TG 17:0_18:1_20:1

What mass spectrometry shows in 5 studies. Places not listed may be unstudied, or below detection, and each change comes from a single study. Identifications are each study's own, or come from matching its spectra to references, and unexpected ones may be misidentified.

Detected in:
- liver (Mus musculus): 2 studies
- Hep3B cells (Homo sapiens): 1 study
- skeletal muscle (Mus musculus): 1 study
- small intestine (Mus musculus): 1 study
- blood plasma (Mus musculus): 1 study
- liver tumor (Mus musculus): 1 study

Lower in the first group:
- pansteatitis-affected vs healthy, in males, in plasma of wild male Mozambique tilapia: 1.9x (n=13)
- Fads2 knockout vs wild type, in liver of 8-10 week old male C57BL/6J mice: 2.2x (n=3)